PC O-16:0_14:0

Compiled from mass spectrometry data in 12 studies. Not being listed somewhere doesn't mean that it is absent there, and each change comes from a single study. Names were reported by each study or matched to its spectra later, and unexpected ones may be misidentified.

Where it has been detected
  MIA PaCa-2 cells (Homo sapiens)  3 studies
  PANC-1 cells (Homo sapiens)  2 studies
  1771 cells (Canis lupus familiaris)  1 study
  17CM98 cells (Canis lupus familiaris)  1 study
  Abram cells (Canis lupus familiaris)  1 study
  Bliley cells (Canis lupus familiaris)  1 study
  C2 cells (Canis lupus familiaris)  1 study
  CML10C2 cells (Canis lupus familiaris)  1 study
  CML6M cells (Canis lupus familiaris)  1 study
  CMT12 cells (Canis lupus familiaris)  1 study
  CMT27 cells (Canis lupus familiaris)  1 study
  CTAC cells (Canis lupus familiaris)  1 study
  Cindy-HSA cells (Canis lupus familiaris)  1 study
  D17 cells (Canis lupus familiaris)  1 study
  DH82 cells (Canis lupus familiaris)  1 study
  Den-HSA cells (Canis lupus familiaris)  1 study
  Gracie cells (Canis lupus familiaris)  1 study
  HMPOS cells (Canis lupus familiaris)  1 study
  Jones cells (Canis lupus familiaris)  1 study
  McKinley cells (Canis lupus familiaris)  1 study
  Moresco cells (Canis lupus familiaris)  1 study
  Nike cells (Canis lupus familiaris)  1 study
  OS24 cells (Canis lupus familiaris)  1 study
  OSA8 cells (Canis lupus familiaris)  1 study
  PARKS cells (Canis lupus familiaris)  1 study
  SB cells (Canis lupus familiaris)  1 study
  STSA-1 cells (Canis lupus familiaris)  1 study
  Tyler1 cells (Canis lupus familiaris)  1 study
  Tyler2 cells (Canis lupus familiaris)  1 study
  Yamane cells (Canis lupus familiaris)  1 study
  HEK293 cells (Homo sapiens)  1 study
  subcutaneous adipose tissue (Homo sapiens)  1 study
  visceral adipose tissue (Homo sapiens)  1 study
  A375 cells (Homo sapiens)  1 study
  A549 cells (Homo sapiens)  1 study
  A549 cells (Homo sapiens with Rickettsia parkeri)  1 study
  HCT116 spheroids (Homo sapiens)  1 study
  HT-29 spheroids (Homo sapiens)  1 study
  RCC4 cells (Homo sapiens)  1 study
  C2C12 cells (Mus musculus)  1 study
  bone marrow myeloid cells (Mus musculus)  1 study

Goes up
  ranolazine vs no ranolazine, in vemurafenib-resistant cells [human A375 melanoma cells]: 3.4-fold (n=4)
  pansteatitis vs healthy, in males [adipose tissue of wild-caught male Mozambique tilapia from Loskop Dam]: 5-fold (n=9)

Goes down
  vemurafenib-resistant vs parental [human A375 melanoma cells]: 4.3-fold (n=4)
  cerulenin (IC50, 48 h) vs control [human HCT 116 colorectal cancer spheroids]: 1.6-fold (n=5)
  gemcitabine-resistant vs control [human MiaPaCa2 pancreatic cancer cells]: 1.6-fold (n=3)